Zea mays 50S ribosomal protein L13 chloroplastic (ZEAMMB73_Zm00001d043465) [A0A1D6NC89]

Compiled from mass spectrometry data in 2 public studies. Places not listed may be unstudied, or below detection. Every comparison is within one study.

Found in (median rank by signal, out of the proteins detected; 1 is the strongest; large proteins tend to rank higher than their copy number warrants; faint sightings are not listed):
- leaf (Zea mays with Bipolaris maydis) — rank 430 of 680 (1 study)
- leaf — rank 790 of 1700 (1 study)

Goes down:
- water stress vs well-watered [leaves of drought-sensitive popcorn inbred line L61 (Zea mays var. everta)]: 4.6-fold (n=3)